Met repressor (metJ) in Escherichia coli [P0A8U6]

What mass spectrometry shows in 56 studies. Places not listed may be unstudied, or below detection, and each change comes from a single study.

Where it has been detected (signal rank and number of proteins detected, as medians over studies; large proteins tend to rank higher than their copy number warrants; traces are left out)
* cultured cells (Escherichia coli with Eggerthella lenta)	rank 530 of 1300 (1 study)
* cultured cells (Escherichia coli with Escherichia virus T7)	rank 840 of 2700 (1 study)
* cultured cells (Escherichia coli with Escherichia phage hildybeyeler)	rank 890 of 2400 (1 study)
* cultured cells	rank 810 of 1900 (48 studies, middle half 600 to 990)
* biofilm	rank 1100 of 2100 (2 studies, 970 to 1200)

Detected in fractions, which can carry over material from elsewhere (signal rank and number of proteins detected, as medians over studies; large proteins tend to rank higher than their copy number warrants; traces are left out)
* cultured cells, soluble high molecular weight fraction	rank 290 of 1800 (1 study)
* cultured cells, insoluble fraction	rank 340 of 2200 (1 study)
* cultured cells, soluble fraction	rank 450 of 2100 (1 study)

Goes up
* norvaline added vs no addition, editing-deficient IleRS — Escherichia coli K-12 cells — 2.1x (n=4)
* exponential phase vs lag phase — Escherichia coli K-12 DH5α cells grown in M9LB medium — 1.4x (n=3)
* early stationary phase vs exponential phase — Escherichia coli K-12 DH5α cells grown in M9LB medium — 1.7x (n=3)
* Resc4 expression vs natural metC expression — soluble fraction of E. coli delta metC cells grown in minimal medium to stationary phase — 3.4x (n=3)
* 0.5 mM IPTG vs no IPTG, phaB plasmid — engineered E. coli strain MX203 cultures — 1.6x (n=3)

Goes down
* dnaKJ deletion vs wild type — Escherichia coli MG1655 cells grown in LB — 1.6x (n=2)
* evolved K4Me1 vs K4e parental strain, during mevalonate production — engineered formatotrophic Escherichia coli K4 strains carrying the mevalonate pathway plasmid — 2x (n=4)
* evolved K4Me2 vs K4e parental strain, during mevalonate production — engineered formatotrophic Escherichia coli K4 strains carrying the mevalonate pathway plasmid — 3.8x (n=4)
* glucose plus casamino acids vs glucose only, wild type — Escherichia coli BW25113 cells grown in M9 minimal medium — 1.8x (n=3)
* glucose plus casamino acids vs glucose only, argR deletion — Escherichia coli BW25113 cells grown in M9 minimal medium — 2.2x (n=3)